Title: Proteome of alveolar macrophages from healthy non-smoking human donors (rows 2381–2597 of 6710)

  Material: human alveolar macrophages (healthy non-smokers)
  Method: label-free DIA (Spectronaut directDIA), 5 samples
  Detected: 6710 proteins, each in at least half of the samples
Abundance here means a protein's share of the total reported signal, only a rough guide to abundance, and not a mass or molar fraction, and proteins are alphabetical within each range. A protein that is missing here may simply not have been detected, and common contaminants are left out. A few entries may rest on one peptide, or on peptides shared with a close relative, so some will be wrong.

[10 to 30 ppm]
gene_name,accession,name
ABHD5,Q8WTS1,1-acylglycerol-3-phosphate O-acyltransferase ABHD5
ABRACL,Q9P1F3,Costars family protein ABRACL
ACP1,P24666,Low molecular weight phosphotyrosine protein phosphatase
ADAMTSL4,Q6UY14,ADAMTS-like protein 4
ADGRE5,P48960,Adhesion G protein-coupled receptor E5
ADPRH,P54922,ADP-ribosylhydrolase ARH1
ADRM1,Q16186,Proteasomal ubiquitin receptor ADRM1
ADSL,P30566,Adenylosuccinate lyase
AGO1,Q9UL18,Protein argonaute-1
AGR2,O95994,Anterior gradient protein 2 homolog
AKAP9,Q99996,A-kinase anchor protein 9
AKR1C3,P42330,Aldo-keto reductase family 1 member C3
APOC1,P02654,Apolipoprotein C-I
AQR,O60306,RNA helicase aquarius
ARHGAP4,P98171,Rho GTPase-activating protein 4
ARMCX3,Q9UH62,Armadillo repeat-containing X-linked protein 3
ARMT1,Q9H993,Damage-control phosphatase ARMT1
ARPC5L,Q9BPX5,Actin-related protein 2/3 complex subunit 5-like protein
ATP11A,P98196,Phospholipid-transporting ATPase IH
ATP6V1F,Q16864,V-type proton ATPase subunit F
BCAP29,Q9UHQ4,B-cell receptor-associated protein 29
BCKDHA,P12694,"2-oxoisovalerate dehydrogenase subunit alpha, mitochondrial"
BID,P55957,BH3-interacting domain death agonist
BORCS5,Q969J3,BLOC-1-related complex subunit 5
BST1,Q10588,ADP-ribosyl cyclase/cyclic ADP-ribose hydrolase 2
BTD,P43251,Biotinidase
BTF3,P20290,Transcription factor BTF3
C5AR1,P21730,C5a anaphylatoxin chemotactic receptor 1
CARD19,Q96LW7,Caspase recruitment domain-containing protein 19
CC2D1B,Q5T0F9,Coiled-coil and C2 domain-containing protein 1B
CCDC50,Q8IVM0,Coiled-coil domain-containing protein 50
CCDC6,Q16204,Coiled-coil domain-containing protein 6
CD14,P08571,Monocyte differentiation antigen CD14
CELF2,O95319,CUGBP Elav-like family member 2
CEP170,Q5SW79,Centrosomal protein of 170 kDa
CHCHD2,Q9Y6H1,Coiled-coil-helix-coiled-coil-helix domain-containing protein 2
CHERP,Q8IWX8,Calcium homeostasis endoplasmic reticulum protein
CHMP2A,O43633,Charged multivesicular body protein 2a
CLIC2,O15247,Chloride intracellular channel protein 2
CLU,P10909,Clusterin
CMC2,Q9NRP2,COX assembly mitochondrial protein 2 homolog
COA3,Q9Y2R0,"Cytochrome c oxidase assembly factor 3 homolog, mitochondrial"
COG3,Q96JB2,Conserved oligomeric Golgi complex subunit 3
COMMD2,Q86X83,COMM domain-containing protein 2
COMMD8,Q9NX08,COMM domain-containing protein 8
COPS5,Q92905,COP9 signalosome complex subunit 5
COPS6,Q7L5N1,COP9 signalosome complex subunit 6
COPS7A,Q9UBW8,COP9 signalosome complex subunit 7a
COQ7,Q99807,"NADPH-dependent 3-demethoxyubiquinone 3-hydroxylase, mitochondrial"
COX17,Q14061,Cytochrome c oxidase copper chaperone
COX6A1,P12074,"Cytochrome c oxidase subunit 6A1, mitochondrial"
CPM,P14384,Carboxypeptidase M
CPNE1,Q99829,Copine-1
CPNE8,Q86YQ8,Copine-8
CPSF2,Q9P2I0,Cleavage and polyadenylation specificity factor subunit 2
CRELD1,Q96HD1,Protein disulfide isomerase CRELD1
CSNK2B,P67870,Casein kinase II subunit beta
CST3,P01034,Cystatin-C
DDO,Q99489,D-aspartate oxidase
DEF6,Q9H4E7,Differentially expressed in FDCP 6 homolog
DENND10,Q8TCE6,DENN domain-containing protein 10
DHCR7,Q9UBM7,7-dehydrocholesterol reductase
DHRS3,O75911,Short-chain dehydrogenase/reductase 3
DNAJB12,Q9NXW2,DnaJ homolog subfamily B member 12
DPYSL3,Q14195,Dihydropyrimidinase-related protein 3
EBP,Q15125,"3-beta-hydroxysteroid-Delta(8),Delta(7)-isomerase"
EIF1,P41567,Eukaryotic translation initiation factor 1
EIF3J,O75822,Eukaryotic translation initiation factor 3 subunit J
EPX,P11678,Eosinophil peroxidase
FAR2,Q96K12,Fatty acyl-CoA reductase 2
FGD2,Q7Z6J4,"FYVE, RhoGEF and PH domain-containing protein 2"
FGD5,Q6ZNL6,"FYVE, RhoGEF and PH domain-containing protein 5"
FNBP1,Q96RU3,Formin-binding protein 1
FNTA,P49354,Protein farnesyltransferase/geranylgeranyltransferase type-1 subunit alpha
GALNS,P34059,N-acetylgalactosamine-6-sulfatase
GALNT12,Q8IXK2,Polypeptide N-acetylgalactosaminyltransferase 12
GALNT6,Q8NCL4,Polypeptide N-acetylgalactosaminyltransferase 6
GATD1,Q8NB37,Glutamine amidotransferase-like class 1 domain-containing protein 1
GDAP2,Q9NXN4,Ganglioside-induced differentiation-associated protein 2
GNAI3,P08754,Guanine nucleotide-binding protein G(i) subunit alpha-3
GOLPH3,Q9H4A6,Golgi phosphoprotein 3
GPAA1,O43292,GPI-anchor transamidase component GPAA1
GPS1,Q13098,COP9 signalosome complex subunit 1
GRK2,P25098,Beta-adrenergic receptor kinase 1
GTPBP4,Q9BZE4,GTP-binding protein 4
HSD17B8,Q92506,(3R)-3-hydroxyacyl-CoA dehydrogenase
HTATSF1,O43719,17S U2 SnRNP complex component HTATSF1
IKBIP,Q70UQ0,Inhibitor of nuclear factor kappa-B kinase-interacting protein
IKBKB,O14920,Inhibitor of nuclear factor kappa-B kinase subunit beta
IMPA1,P29218,Inositol monophosphatase 1
ISCU,Q9H1K1,Iron-sulfur cluster assembly enzyme ISCU
ITPA,Q9BY32,Inosine triphosphate pyrophosphatase
ITPK1,Q13572,Inositol-tetrakisphosphate 1-kinase
JUP,P14923,Junction plakoglobin
KNG1,P01042,Kininogen-1
LARP4B,Q92615,La-related protein 4B
LBR,Q14739,Delta(14)-sterol reductase LBR
LITAF,Q99732,Lipopolysaccharide-induced tumor necrosis factor-alpha factor
LRCH4,O75427,Leucine-rich repeat and calponin homology domain-containing protein 4
LSM4,Q9Y4Z0,U6 snRNA-associated Sm-like protein LSm4
LUC7L2,Q9Y383,Putative RNA-binding protein Luc7-like 2
MICU1,Q9BPX6,"Calcium uptake protein 1, mitochondrial"
MROH1,Q8NDA8,Maestro heat-like repeat-containing protein family member 1
MRPL17,Q9NRX2,Large ribosomal subunit protein bL17m
MRPL39,Q9NYK5,Large ribosomal subunit protein mL39
MRPL4,Q9BYD3,Large ribosomal subunit protein uL4m
MRPL45,Q9BRJ2,Large ribosomal subunit protein mL45
MRPL46,Q9H2W6,Large ribosomal subunit protein mL46
MRPL47,Q9HD33,Large ribosomal subunit protein uL29m
MRPS18B,Q9Y676,Small ribosomal subunit protein mS40
MSRB2,Q9Y3D2,"Methionine-R-sulfoxide reductase B2, mitochondrial"
MTIF2,P46199,"Translation initiation factor IF-2, mitochondrial"
MTPN,P58546,Myotrophin
NAXD,Q8IW45,ATP-dependent (S)-NAD(P)H-hydrate dehydratase
NCK1,P16333,SH2/SH3 adapter protein NCK1
NDUFB3,O43676,NADH dehydrogenase [ubiquinone] 1 beta subcomplex subunit 3
NDUFB7,P17568,NADH dehydrogenase [ubiquinone] 1 beta subcomplex subunit 7
NDUFC2,O95298,NADH dehydrogenase [ubiquinone] 1 subunit C2
NDUFS6,O75380,"NADH dehydrogenase [ubiquinone] iron-sulfur protein 6, mitochondrial"
NEMF,O60524,Ribosome quality control complex subunit NEMF
NHP2,Q9NX24,H/ACA ribonucleoprotein complex subunit 2
NT5C,Q8TCD5,"5'(3')-deoxyribonucleotidase, cytosolic type"
NTPCR,Q9BSD7,Cancer-related nucleoside-triphosphatase
NUP85,Q9BW27,Nuclear pore complex protein Nup85
NUP88,Q99567,Nuclear pore complex protein Nup88
OXA1L,Q15070,Mitochondrial inner membrane protein OXA1L
PAFAH2,Q99487,"Platelet-activating factor acetylhydrolase 2, cytoplasmic"
PAICS,P22234,Bifunctional phosphoribosylaminoimidazole carboxylase/phosphoribosylaminoimidazole succinocarboxamide synthetase
PBXIP1,Q96AQ6,Pre-B-cell leukemia transcription factor-interacting protein 1
PCNT,O95613,Pericentrin
PDE12,Q6L8Q7,"2',5'-phosphodiesterase 12"
PEX16,Q9Y5Y5,Peroxisomal membrane protein PEX16
PFDN2,Q9UHV9,Prefoldin subunit 2
PGM5,Q15124,Phosphoglucomutase-like protein 5
PIGK,Q92643,GPI-anchor transamidase
PIP4K2A,P48426,Phosphatidylinositol 5-phosphate 4-kinase type-2 alpha
PLAUR,Q03405,Urokinase plasminogen activator surface receptor
PLP2,Q04941,Proteolipid protein 2
POLDIP2,Q9Y2S7,Polymerase delta-interacting protein 2
PPCS,Q9HAB8,Phosphopantothenate--cysteine ligase
PPL,O60437,Periplakin
PPP2R2A,P63151,Serine/threonine-protein phosphatase 2A 55 kDa regulatory subunit B alpha isoform
PPP6R1,Q9UPN7,Serine/threonine-protein phosphatase 6 regulatory subunit 1
PRCP,P42785,Lysosomal Pro-X carboxypeptidase
PRKAG1,P54619,5'-AMP-activated protein kinase subunit gamma-1
PRP4K,Q13523,Serine/threonine-protein kinase PRP4 homolog
PRPF31,Q8WWY3,U4/U6 small nuclear ribonucleoprotein Prp31
PRRC2C,Q9Y520,Protein PRRC2C
PTDSS1,P48651,Phosphatidylserine synthase 1
PTPN11,Q06124,Tyrosine-protein phosphatase non-receptor type 11
PUS1,Q9Y606,Pseudouridylate synthase 1 homolog
QNG1,Q5T6V5,Queuosine 5'-phosphate N-glycosylase/hydrolase
RAB11A,P62491,Ras-related protein Rab-11A
RAB35,Q15286,Ras-related protein Rab-35
RAB4A,P20338,Ras-related protein Rab-4A
RABL3,Q5HYI8,Rab-like protein 3
RAE1,P78406,mRNA export factor RAE1
RANBP1,P43487,Ran-specific GTPase-activating protein
RASA1,P20936,Ras GTPase-activating protein 1
RDH10,Q8IZV5,Retinol dehydrogenase 10
RIPK1,Q13546,Receptor-interacting serine/threonine-protein kinase 1
RMC1,Q96DM3,Regulator of MON1-CCZ1 complex
RPRD1B,Q9NQG5,Regulation of nuclear pre-mRNA domain-containing protein 1B
RRM2,P31350,Ribonucleoside-diphosphate reductase subunit M2
RTCA,O00442,RNA 3'-terminal phosphate cyclase
SAP18,O00422,Histone deacetylase complex subunit SAP18
SBDS,Q9Y3A5,Ribosome maturation protein SBDS
SCD,O00767,Stearoyl-CoA desaturase
SCYL1,Q96KG9,N-terminal kinase-like protein
SELENOF,O60613,Selenoprotein F
SERPINF1,P36955,Pigment epithelium-derived factor
SERPINF2,P08697,Alpha-2-antiplasmin
SF3B4,Q15427,Splicing factor 3B subunit 4
SH3KBP1,Q96B97,SH3 domain-containing kinase-binding protein 1
SIRT2,Q8IXJ6,NAD-dependent protein deacetylase sirtuin-2
SLC12A7,Q9Y666,Solute carrier family 12 member 7
SLC15A4,Q8N697,Solute carrier family 15 member 4
SLC25A35,Q3KQZ1,Solute carrier family 25 member 35
SLC35A4,L0R6Q1,SLC35A4 upstream open reading frame protein
SLC38A10,Q9HBR0,Solute carrier family 38 member 10
SLC39A11,Q8N1S5,Zinc transporter ZIP11
SLC4A2,P04920,Anion exchange protein 2
SLK,Q9H2G2,STE20-like serine/threonine-protein kinase
SNAP29,O95721,Synaptosomal-associated protein 29
SNX18,Q96RF0,Sorting nexin-18
STAM2,O75886,Signal transducing adapter molecule 2
STEAP3,Q658P3,Metalloreductase STEAP3
STX16,O14662,Syntaxin-16
STX4,Q12846,Syntaxin-4
STX6,O43752,Syntaxin-6
SYNE1,Q8NF91,Nesprin-1
TACO1,Q9BSH4,Translational activator of cytochrome c oxidase 1
TANC2,Q9HCD6,Protein TANC2
TBK1,Q9UHD2,Serine/threonine-protein kinase TBK1
TBRG4,Q969Z0,FAST kinase domain-containing protein 4
THOC2,Q8NI27,THO complex subunit 2
TIMM21,Q9BVV7,Mitochondrial import inner membrane translocase subunit Tim21
TIMM29,Q9BSF4,Mitochondrial import inner membrane translocase subunit Tim29
TM9SF1,O15321,Transmembrane 9 superfamily member 1
TMEM104,Q8NE00,Transmembrane protein 104
TMEM30A,Q9NV96,Cell cycle control protein 50A
TMPPE,Q6ZT21,Transmembrane protein with metallophosphoesterase domain
TMSB10,P63313,Thymosin beta-10
TNFAIP8L2,Q6P589,Tumor necrosis factor alpha-induced protein 8-like protein 2
TOR2A,Q5JU69,Torsin-2A
TRA2A,Q13595,Transformer-2 protein homolog alpha
TRAPPC1,Q9Y5R8,Trafficking protein particle complex subunit 1
TUBGCP2,Q9BSJ2,Gamma-tubulin complex component 2
TUBGCP3,Q96CW5,Gamma-tubulin complex component 3
TWF1,Q12792,Twinfilin-1
UBXN4,Q92575,UBX domain-containing protein 4
UCHL5,Q9Y5K5,Ubiquitin carboxyl-terminal hydrolase isozyme L5
VIPAS39,Q9H9C1,Spermatogenesis-defective protein 39 homolog
VKORC1L1,Q8N0U8,Vitamin K epoxide reductase complex subunit 1-like protein 1
VTA1,Q9NP79,Vacuolar protein sorting-associated protein VTA1 homolog
XPO7,Q9UIA9,Exportin-7
YKT6,O15498,Synaptobrevin homolog YKT6